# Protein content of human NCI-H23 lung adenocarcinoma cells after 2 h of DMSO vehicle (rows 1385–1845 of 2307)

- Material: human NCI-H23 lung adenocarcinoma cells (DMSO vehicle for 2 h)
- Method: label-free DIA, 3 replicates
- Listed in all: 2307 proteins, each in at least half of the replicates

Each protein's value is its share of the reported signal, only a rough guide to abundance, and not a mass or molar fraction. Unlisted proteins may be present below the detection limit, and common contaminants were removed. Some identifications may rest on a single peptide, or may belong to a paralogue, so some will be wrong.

| rank | gene | amount (ppm) | detected in |
| --- | --- | --- | --- |
| 1385 | CCNB1 | 83 | 3/3 |
| 1386 | WDR75 | 83 | 3/3 |
| 1387 | CDK2 | 83 | 2/3 |
| 1388 | ATXN10 | 83 | 3/3 |
| 1389 | USO1 | 82 | 3/3 |
| 1390 | PPP1R7 | 82 | 3/3 |
| 1391 | ABCF2 | 82 | 3/3 |
| 1392 | OSBPL9 | 82 | 3/3 |
| 1393 | ATL2 | 82 | 3/3 |
| 1394 | NRF1 | 82 | 3/3 |
| 1395 | KAT6B | 82 | 3/3 |
| 1396 | RRAS/RRAS2 | 82 | 3/3 |
| 1397 | ZRANB2 | 82 | 2/3 |
| 1398 | LAMA2 | 82 | 3/3 |
| 1399 | ERP44 | 82 | 3/3 |
| 1400 | YBX3 | 82 | 3/3 |
| 1401 | ARFGAP1 | 82 | 3/3 |
| 1402 | ANLN | 81 | 3/3 |
| 1403 | GNS | 81 | 3/3 |
| 1404 | XPO7 | 81 | 3/3 |
| 1405 | PPCS | 81 | 3/3 |
| 1406 | MOB1B/MOB1A | 81 | 3/3 |
| 1407 | WDR5 | 81 | 3/3 |
| 1408 | TIMM44 | 81 | 3/3 |
| 1409 | SNAPIN | 81 | 3/3 |
| 1410 | PDCD10 | 81 | 3/3 |
| 1411 | RNF25 | 81 | 2/3 |
| 1412 | DHX30 | 81 | 3/3 |
| 1413 | COPS2 | 81 | 3/3 |
| 1414 | H1-10 | 81 | 3/3 |
| 1415 | PPP2R5C/PPP2R5D | 81 | 3/3 |
| 1416 | GLS | 80 | 3/3 |
| 1417 | DDX39A | 80 | 3/3 |
| 1418 | APOBEC3D/APOBEC3B | 80 | 3/3 |
| 1419 | SACM1L | 80 | 3/3 |
| 1420 | NACC1 | 80 | 3/3 |
| 1421 | SMARCA5 | 80 | 3/3 |
| 1422 | NAPA | 80 | 3/3 |
| 1423 | SURF4 | 80 | 3/3 |
| 1424 | METAP2 | 80 | 3/3 |
| 1425 | ATP5F1E/ATP5F1EP2 | 80 | 3/3 |
| 1426 | TAX1BP3 | 80 | 3/3 |
| 1427 | CUSTOS | 80 | 3/3 |
| 1428 | AGK | 80 | 3/3 |
| 1429 | WDR82 | 80 | 3/3 |
| 1430 | SNX1 | 79 | 3/3 |
| 1431 | AMPD2 | 79 | 3/3 |
| 1432 | MAP1LC3A/MAP1LC3B2/MAP1LC3B | 79 | 3/3 |
| 1433 | GLUD2/GLUD1 | 79 | 3/3 |
| 1434 | STAMBP | 79 | 2/3 |
| 1435 | DBNL | 79 | 3/3 |
| 1436 | ACADM | 79 | 3/3 |
| 1437 | PPID | 79 | 3/3 |
| 1438 | PLRG1 | 79 | 3/3 |
| 1439 | PTGR1 | 78 | 3/3 |
| 1440 | SF3B4 | 78 | 3/3 |
| 1441 | ACYP1 | 78 | 2/3 |
| 1442 | HUWE1 | 78 | 3/3 |
| 1443 | POLR2C | 78 | 3/3 |
| 1444 | C11orf54 | 78 | 3/3 |
| 1445 | RAB14 | 78 | 3/3 |
| 1446 | RBM42 | 78 | 3/3 |
| 1447 | CPSF1 | 78 | 3/3 |
| 1448 | UTP15 | 78 | 3/3 |
| 1449 | EMC2 | 77 | 3/3 |
| 1450 | MARCKSL1 | 77 | 3/3 |
| 1451 | OVCA2 | 77 | 3/3 |
| 1452 | RFC3 | 77 | 3/3 |
| 1453 | PRKAR1A | 77 | 3/3 |
| 1454 | ATP6V0D1 | 77 | 3/3 |
| 1455 | B2M | 77 | 3/3 |
| 1456 | CRK | 77 | 3/3 |
| 1457 | CRKL | 77 | 3/3 |
| 1458 | DCTN1 | 77 | 3/3 |
| 1459 | CHP1 | 77 | 3/3 |
| 1460 | TCEA1/TCEA2 | 77 | 3/3 |
| 1461 | UBE2A | 77 | 2/3 |
| 1462 | EME2 | 77 | 3/3 |
| 1463 | RIOK1 | 77 | 3/3 |
| 1464 | UBE2Q1/UBE2Q2 | 76 | 2/3 |
| 1465 | TOMM40 | 76 | 3/3 |
| 1466 | RAB3GAP2 | 76 | 3/3 |
| 1467 | KIF22 | 76 | 2/3 |
| 1468 | HLA-A/HLA-F/HLA-C/… | 76 | 3/3 |
| 1469 | SLBP | 76 | 3/3 |
| 1470 | MRI1 | 76 | 3/3 |
| 1471 | VAT1 | 76 | 3/3 |
| 1472 | CSNK2B | 75 | 3/3 |
| 1473 | TAP2 | 75 | 3/3 |
| 1474 | SNRNP40 | 75 | 3/3 |
| 1475 | WDR3 | 75 | 3/3 |
| 1476 | FIS1 | 75 | 3/3 |
| 1477 | CBX5 | 75 | 3/3 |
| 1478 | COPE | 75 | 3/3 |
| 1479 | NGDN | 75 | 2/3 |
| 1480 | MRPL2 | 74 | 3/3 |
| 1481 | EDC4 | 74 | 3/3 |
| 1482 | BAIAP2L1 | 74 | 3/3 |
| 1483 | MCTS1 | 74 | 3/3 |
| 1484 | PAK1IP1 | 74 | 3/3 |
| 1485 | ZFR | 74 | 3/3 |
| 1486 | NAPG | 74 | 3/3 |
| 1487 | SBNO1 | 74 | 3/3 |
| 1488 | FAF1 | 74 | 3/3 |
| 1489 | NUP107 | 74 | 3/3 |
| 1490 | UQCRB | 74 | 3/3 |
| 1491 | PUS7 | 73 | 3/3 |
| 1492 | DHX29 | 73 | 3/3 |
| 1493 | CIAO1 | 73 | 3/3 |
| 1494 | TELO2 | 73 | 3/3 |
| 1495 | PITRM1 | 73 | 3/3 |
| 1496 | EFHD2 | 73 | 3/3 |
| 1497 | ALDH3A2 | 73 | 3/3 |
| 1498 | NUDCD1 | 73 | 3/3 |
| 1499 | BUD31 | 73 | 3/3 |
| 1500 | TRIP13 | 73 | 3/3 |
| 1501 | SAFB2 | 73 | 2/3 |
| 1502 | AK4 | 73 | 3/3 |
| 1503 | ATP6V0A1 | 73 | 3/3 |
| 1504 | EIF2AK2 | 73 | 3/3 |
| 1505 | HAX1 | 72 | 3/3 |
| 1506 | UBA3 | 72 | 3/3 |
| 1507 | SPAG9 | 72 | 3/3 |
| 1508 | MRPL44 | 72 | 3/3 |
| 1509 | CCDC6 | 72 | 3/3 |
| 1510 | PGRMC2 | 72 | 3/3 |
| 1511 | VASP | 72 | 3/3 |
| 1512 | SLC25A18/SLC25A22 | 72 | 3/3 |
| 1513 | ABCE1 | 72 | 2/3 |
| 1514 | RGS10 | 72 | 3/3 |
| 1515 | CHERP | 72 | 3/3 |
| 1516 | EIF2B1 | 72 | 3/3 |
| 1517 | FNTA | 71 | 3/3 |
| 1518 | ATP5MF | 71 | 3/3 |
| 1519 | SLC25A12 | 71 | 3/3 |
| 1520 | ITGA6 | 71 | 3/3 |
| 1521 | THOC1 | 71 | 3/3 |
| 1522 | TMEM30A/TMEM30B | 71 | 3/3 |
| 1523 | RPL7L1 | 71 | 3/3 |
| 1524 | PPIG | 71 | 3/3 |
| 1525 | P3H1 | 71 | 3/3 |
| 1526 | PAXX | 71 | 3/3 |
| 1527 | PLD3 | 71 | 3/3 |
| 1528 | MAP7D3 | 70 | 3/3 |
| 1529 | MRE11 | 70 | 3/3 |
| 1530 | MACF1 | 70 | 3/3 |
| 1531 | AQR | 70 | 3/3 |
| 1532 | PDCD2L | 70 | 3/3 |
| 1533 | ELP3 | 70 | 3/3 |
| 1534 | MYADM | 70 | 2/3 |
| 1535 | TTC1 | 70 | 3/3 |
| 1536 | TIMM8B | 70 | 3/3 |
| 1537 | NAA25 | 70 | 3/3 |
| 1538 | CHMP5 | 70 | 3/3 |
| 1539 | CBS | 70 | 2/3 |
| 1540 | PRKAA1 | 70 | 2/3 |
| 1541 | MRPL19 | 70 | 3/3 |
| 1542 | SEC24C | 70 | 3/3 |
| 1543 | TOR1AIP1 | 69 | 3/3 |
| 1544 | DCUN1D5/DCUN1D4 | 69 | 3/3 |
| 1545 | PHF23 | 69 | 3/3 |
| 1546 | NUFIP2 | 69 | 3/3 |
| 1547 | MAPK3 | 69 | 3/3 |
| 1548 | PPM1B/PPM1A | 69 | 2/3 |
| 1549 | TRUB1 | 69 | 3/3 |
| 1550 | NUP37 | 69 | 3/3 |
| 1551 | SMS | 69 | 3/3 |
| 1552 | EXOSC1 | 69 | 3/3 |
| 1553 | AFG2A | 68 | 3/3 |
| 1554 | CTSB | 68 | 3/3 |
| 1555 | USP10 | 68 | 3/3 |
| 1556 | KPNA3 | 68 | 3/3 |
| 1557 | EIF4E | 68 | 3/3 |
| 1558 | TUBB6 | 68 | 3/3 |
| 1559 | SF3B6 | 68 | 3/3 |
| 1560 | PSME4 | 68 | 3/3 |
| 1561 | H2AC1/H2AX/H2AC21 | 68 | 2/3 |
| 1562 | PSPH | 68 | 3/3 |
| 1563 | EIF2B4 | 67 | 3/3 |
| 1564 | DIAPH1 | 67 | 3/3 |
| 1565 | UNC45A | 67 | 3/3 |
| 1566 | ARMC8 | 67 | 3/3 |
| 1567 | MRPS14 | 67 | 3/3 |
| 1568 | UTP25 | 67 | 3/3 |
| 1569 | PPM1F | 67 | 3/3 |
| 1570 | PMM2 | 66 | 3/3 |
| 1571 | CUL4A/CUL4B | 66 | 3/3 |
| 1572 | FAM98A | 66 | 3/3 |
| 1573 | IRF2BPL | 66 | 3/3 |
| 1574 | PSAP | 66 | 3/3 |
| 1575 | DRG2 | 66 | 3/3 |
| 1576 | DBN1 | 66 | 3/3 |
| 1577 | MIX23 | 66 | 3/3 |
| 1578 | SPAG5 | 66 | 3/3 |
| 1579 | CDK11A/CDK11B | 66 | 3/3 |
| 1580 | HMGB2 | 65 | 3/3 |
| 1581 | RIOX1 | 65 | 3/3 |
| 1582 | FIP1L1 | 65 | 3/3 |
| 1583 | GMPPA | 65 | 3/3 |
| 1584 | GIT1/GIT2 | 65 | 2/3 |
| 1585 | EXOSC9 | 65 | 3/3 |
| 1586 | YARS2 | 65 | 3/3 |
| 1587 | STRN3 | 65 | 3/3 |
| 1588 | CKAP5 | 65 | 3/3 |
| 1589 | GNPNAT1 | 65 | 3/3 |
| 1590 | PDS5A | 65 | 3/3 |
| 1591 | MTAP | 65 | 3/3 |
| 1592 | THEM6 | 65 | 2/3 |
| 1593 | CHLSN | 64 | 3/3 |
| 1594 | CDC123 | 64 | 2/3 |
| 1595 | EGFR | 64 | 3/3 |
| 1596 | OTUD6B | 64 | 3/3 |
| 1597 | ERLIN2/ERLIN1 | 64 | 3/3 |
| 1598 | FARSA | 64 | 3/3 |
| 1599 | DDX24 | 64 | 3/3 |
| 1600 | PRKAG1 | 64 | 2/3 |
| 1601 | IPO9 | 64 | 3/3 |
| 1602 | ZNF706 | 64 | 3/3 |
| 1603 | MRPL49 | 64 | 3/3 |
| 1604 | WDR74 | 64 | 3/3 |
| 1605 | SKIC8 | 63 | 3/3 |
| 1606 | URB2 | 63 | 3/3 |
| 1607 | NOL11 | 63 | 3/3 |
| 1608 | CDK16/CDK17/CDK18 | 63 | 2/3 |
| 1609 | RAD21 | 63 | 3/3 |
| 1610 | MRPS27 | 63 | 3/3 |
| 1611 | NUP188 | 63 | 2/3 |
| 1612 | SUN1 | 63 | 3/3 |
| 1613 | TMOD3 | 63 | 2/3 |
| 1614 | CHCHD6 | 63 | 2/3 |
| 1615 | MRPL3 | 63 | 3/3 |
| 1616 | LARP4 | 63 | 3/3 |
| 1617 | GNA11 | 62 | 2/3 |
| 1618 | TIMELESS | 62 | 3/3 |
| 1619 | MPDU1 | 62 | 3/3 |
| 1620 | PPIL1 | 62 | 2/3 |
| 1621 | FKBP10 | 62 | 3/3 |
| 1622 | UGGT1 | 62 | 3/3 |
| 1623 | MRPL40 | 62 | 3/3 |
| 1624 | PSMF1 | 62 | 2/3 |
| 1625 | MRPL23 | 62 | 3/3 |
| 1626 | NDRG1 | 62 | 3/3 |
| 1627 | NDUFA13 | 62 | 3/3 |
| 1628 | DHX37 | 62 | 3/3 |
| 1629 | EXOC1 | 62 | 2/3 |
| 1630 | NOP9 | 62 | 3/3 |
| 1631 | PDCL3 | 62 | 3/3 |
| 1632 | SSR3 | 62 | 3/3 |
| 1633 | POMP | 62 | 3/3 |
| 1634 | NLN | 62 | 3/3 |
| 1635 | DCPS | 61 | 3/3 |
| 1636 | CHAF1B | 61 | 3/3 |
| 1637 | RBM27 | 61 | 3/3 |
| 1638 | TOMM34 | 61 | 3/3 |
| 1639 | HEXIM1 | 61 | 3/3 |
| 1640 | SDHA | 61 | 3/3 |
| 1641 | SPDL1 | 61 | 2/3 |
| 1642 | ARF6 | 61 | 3/3 |
| 1643 | PRRC2C | 61 | 2/3 |
| 1644 | TPX2 | 61 | 3/3 |
| 1645 | PPP4R3A | 60 | 3/3 |
| 1646 | ZFP36L2 | 60 | 3/3 |
| 1647 | NDUFS7 | 60 | 3/3 |
| 1648 | PALS2/MPP2 | 60 | 3/3 |
| 1649 | MEF2D | 60 | 3/3 |
| 1650 | CLNS1A | 60 | 3/3 |
| 1651 | AP2A1/AP2A2 | 60 | 3/3 |
| 1652 | CMAS | 60 | 3/3 |
| 1653 | TIPRL | 60 | 3/3 |
| 1654 | AK1 | 60 | 3/3 |
| 1655 | NRBP1 | 60 | 3/3 |
| 1656 | GSTK1 | 60 | 3/3 |
| 1657 | CDK9 | 60 | 3/3 |
| 1658 | WDHD1 | 60 | 3/3 |
| 1659 | HADH | 60 | 3/3 |
| 1660 | NDUFB10 | 60 | 3/3 |
| 1661 | LAMB1 | 60 | 3/3 |
| 1662 | CPSF3 | 59 | 3/3 |
| 1663 | RTF1 | 59 | 2/3 |
| 1664 | BLVRA | 59 | 3/3 |
| 1665 | AGPS | 59 | 3/3 |
| 1666 | SSU72 | 59 | 3/3 |
| 1667 | NOL10 | 59 | 3/3 |
| 1668 | BRAT1 | 59 | 3/3 |
| 1669 | ISG15 | 59 | 3/3 |
| 1670 | RBX1 | 59 | 2/3 |
| 1671 | AP1B1 | 58 | 3/3 |
| 1672 | SMARCC2/SMARCC1 | 58 | 3/3 |
| 1673 | MBNL2/MBNL1 | 58 | 3/3 |
| 1674 | ZC3H11B/ZC3H11A | 58 | 3/3 |
| 1675 | CPOX | 58 | 3/3 |
| 1676 | MRGBP | 58 | 3/3 |
| 1677 | SDF2L1 | 58 | 2/3 |
| 1678 | RACGAP1 | 58 | 3/3 |
| 1679 | HSPA2 | 58 | 2/3 |
| 1680 | ISOC1 | 58 | 2/3 |
| 1681 | NEMF | 58 | 3/3 |
| 1682 | PLPBP | 58 | 3/3 |
| 1683 | PPP4R1 | 58 | 3/3 |
| 1684 | NOMO2/NOMO1/NOMO3 | 57 | 3/3 |
| 1685 | LCLAT1 | 57 | 3/3 |
| 1686 | MGST3 | 57 | 3/3 |
| 1687 | RRP15 | 57 | 3/3 |
| 1688 | SRPRA | 57 | 3/3 |
| 1689 | GABARAPL2/GABARAP/GABARAPL1 | 57 | 3/3 |
| 1690 | ARHGAP17 | 57 | 3/3 |
| 1691 | PYM1 | 57 | 3/3 |
| 1692 | MRPL15 | 57 | 2/3 |
| 1693 | AFG2B | 57 | 3/3 |
| 1694 | GPKOW | 57 | 2/3 |
| 1695 | C1orf174 | 56 | 3/3 |
| 1696 | GINS3 | 56 | 3/3 |
| 1697 | CRLF3 | 56 | 3/3 |
| 1698 | UQCRC2 | 56 | 3/3 |
| 1699 | MRPL21 | 56 | 3/3 |
| 1700 | ZC3HAV1L | 56 | 2/3 |
| 1701 | NSUN4 | 56 | 3/3 |
| 1702 | PURB | 56 | 3/3 |
| 1703 | NUP54 | 56 | 3/3 |
| 1704 | PSMG3 | 56 | 3/3 |
| 1705 | H2BC19P/H2BC3/H2BC21/… | 56 | 2/3 |
| 1706 | GNL2 | 56 | 3/3 |
| 1707 | APOL2 | 56 | 3/3 |
| 1708 | DTD1 | 55 | 3/3 |
| 1709 | TRNT1 | 55 | 3/3 |
| 1710 | RNMT | 55 | 3/3 |
| 1711 | BCAS2 | 55 | 2/3 |
| 1712 | TBC1D15 | 55 | 3/3 |
| 1713 | RFC5 | 55 | 3/3 |
| 1714 | SPCS2 | 55 | 2/3 |
| 1715 | TUBGCP2 | 55 | 3/3 |
| 1716 | SRRM1 | 55 | 3/3 |
| 1717 | WDR18 | 55 | 3/3 |
| 1718 | CLCC1 | 55 | 3/3 |
| 1719 | PAWR | 55 | 3/3 |
| 1720 | TBCC | 54 | 2/3 |
| 1721 | HDAC1 | 54 | 2/3 |
| 1722 | RCL1 | 54 | 3/3 |
| 1723 | HSD17B11 | 54 | 3/3 |
| 1724 | TATDN1 | 54 | 3/3 |
| 1725 | NAA50 | 54 | 3/3 |
| 1726 | ARMC6 | 54 | 3/3 |
| 1727 | SLC30A7 | 54 | 2/3 |
| 1728 | UROD | 54 | 2/3 |
| 1729 | RAP1GDS1 | 54 | 3/3 |
| 1730 | SRP54 | 54 | 3/3 |
| 1731 | CHMP4B | 54 | 3/3 |
| 1732 | NAE1 | 53 | 3/3 |
| 1733 | POLD2 | 53 | 3/3 |
| 1734 | ILKAP | 53 | 3/3 |
| 1735 | ATOX1 | 53 | 3/3 |
| 1736 | RBM12B | 53 | 3/3 |
| 1737 | NSUN5 | 53 | 3/3 |
| 1738 | NAA20 | 53 | 3/3 |
| 1739 | HNRNPCL3/HNRNPCL1/HNRNPCL4 | 53 | 2/3 |
| 1740 | ADNP | 53 | 2/3 |
| 1741 | RPIA | 53 | 3/3 |
| 1742 | DPM3 | 53 | 2/3 |
| 1743 | GTF2A1 | 53 | 3/3 |
| 1744 | OGDH | 53 | 2/3 |
| 1745 | ZGPAT | 53 | 3/3 |
| 1746 | CYB5R2 | 52 | 3/3 |
| 1747 | BABAM2 | 52 | 3/3 |
| 1748 | DCAF13 | 52 | 3/3 |
| 1749 | TBL2 | 52 | 3/3 |
| 1750 | DPM1 | 52 | 3/3 |
| 1751 | ZC3H14 | 52 | 2/3 |
| 1752 | POLR3C | 52 | 3/3 |
| 1753 | THUMPD1 | 52 | 3/3 |
| 1754 | FASTKD5 | 52 | 3/3 |
| 1755 | TPM2 | 52 | 3/3 |
| 1756 | TFAP2A/TFAP2C/TFAP2B/… | 52 | 3/3 |
| 1757 | NTPCR | 52 | 3/3 |
| 1758 | COX17 | 52 | 2/3 |
| 1759 | PLCB3 | 52 | 3/3 |
| 1760 | IPO8 | 52 | 3/3 |
| 1761 | LZIC | 51 | 3/3 |
| 1762 | MAK16 | 51 | 3/3 |
| 1763 | HACD3 | 51 | 2/3 |
| 1764 | HTATSF1 | 51 | 3/3 |
| 1765 | TUBA3E/TUBA3D/TUBA1A/… | 51 | 3/3 |
| 1766 | NMD3 | 51 | 3/3 |
| 1767 | MRPL1 | 50 | 3/3 |
| 1768 | RDH14 | 50 | 3/3 |
| 1769 | TGOLN2 | 50 | 3/3 |
| 1770 | LARP4B | 50 | 3/3 |
| 1771 | ACY1 | 50 | 2/3 |
| 1772 | DDX52 | 50 | 3/3 |
| 1773 | RBM19 | 50 | 3/3 |
| 1774 | STK25/STK24/STK26 | 50 | 3/3 |
| 1775 | MRPL17 | 50 | 3/3 |
| 1776 | ARPC1A | 50 | 3/3 |
| 1777 | INTS11 | 50 | 3/3 |
| 1778 | NOL7 | 50 | 3/3 |
| 1779 | CDKAL1 | 50 | 3/3 |
| 1780 | CLIP1 | 49 | 2/3 |
| 1781 | RAB34 | 49 | 2/3 |
| 1782 | ERGIC3 | 49 | 2/3 |
| 1783 | IKBIP | 49 | 2/3 |
| 1784 | CARHSP1 | 49 | 3/3 |
| 1785 | SNRPF | 49 | 3/3 |
| 1786 | TXLNG | 49 | 2/3 |
| 1787 | JUP/CTNNB1 | 49 | 2/3 |
| 1788 | WDR33 | 49 | 3/3 |
| 1789 | FAH | 49 | 3/3 |
| 1790 | AATF | 49 | 3/3 |
| 1791 | PHPT1 | 49 | 3/3 |
| 1792 | GTF2F1 | 49 | 3/3 |
| 1793 | VAMP7 | 49 | 2/3 |
| 1794 | TUBB8 | 48 | 3/3 |
| 1795 | CYB5R3 | 48 | 2/3 |
| 1796 | RPP14 | 48 | 3/3 |
| 1797 | MRPL38 | 48 | 3/3 |
| 1798 | SLC25A11 | 48 | 2/3 |
| 1799 | ACAD9 | 48 | 3/3 |
| 1800 | MAGED2 | 48 | 2/3 |
| 1801 | STAM/STAM2 | 48 | 3/3 |
| 1802 | LSM2 | 48 | 3/3 |
| 1803 | NOL6 | 48 | 3/3 |
| 1804 | NUDT19 | 48 | 3/3 |
| 1805 | PDE12 | 47 | 2/3 |
| 1806 | HMGCS1 | 47 | 3/3 |
| 1807 | IMPDH1 | 47 | 2/3 |
| 1808 | NELFB | 47 | 3/3 |
| 1809 | RNF40 | 47 | 3/3 |
| 1810 | NDRG3 | 47 | 3/3 |
| 1811 | TOE1 | 47 | 3/3 |
| 1812 | SRA1 | 47 | 3/3 |
| 1813 | IDH3G | 46 | 2/3 |
| 1814 | IFT25 | 46 | 3/3 |
| 1815 | ATL3 | 46 | 3/3 |
| 1816 | THOC7 | 46 | 3/3 |
| 1817 | CSNK1A1/CSNK1A1L | 46 | 3/3 |
| 1818 | MDC1 | 46 | 2/3 |
| 1819 | PNO1 | 46 | 3/3 |
| 1820 | RFT1 | 46 | 2/3 |
| 1821 | FKBP11 | 46 | 2/3 |
| 1822 | OXCT1 | 46 | 3/3 |
| 1823 | NXF1 | 46 | 3/3 |
| 1824 | RMND1 | 46 | 3/3 |
| 1825 | DHPS | 46 | 3/3 |
| 1826 | CHMP1B | 46 | 2/3 |
| 1827 | EXOSC7 | 46 | 3/3 |
| 1828 | STT3A | 46 | 2/3 |
| 1829 | CIRBP | 46 | 3/3 |
| 1830 | ELP1 | 46 | 3/3 |
| 1831 | ATAD1 | 46 | 3/3 |
| 1832 | PPT1 | 45 | 3/3 |
| 1833 | ZC3HAV1 | 45 | 3/3 |
| 1834 | TNKS1BP1 | 45 | 2/3 |
| 1835 | PGM3 | 45 | 3/3 |
| 1836 | MBD3 | 45 | 3/3 |
| 1837 | GOLGA3 | 45 | 2/3 |
| 1838 | PXN | 45 | 3/3 |
| 1839 | SNX6 | 45 | 3/3 |
| 1840 | GSK3A | 45 | 2/3 |
| 1841 | NOC3L | 45 | 3/3 |
| 1842 | ABCF3 | 45 | 3/3 |
| 1843 | NRAS | 45 | 3/3 |
| 1844 | RAB22A/RAB31 | 44 | 3/3 |
| 1845 | DIMT1 | 44 | 2/3 |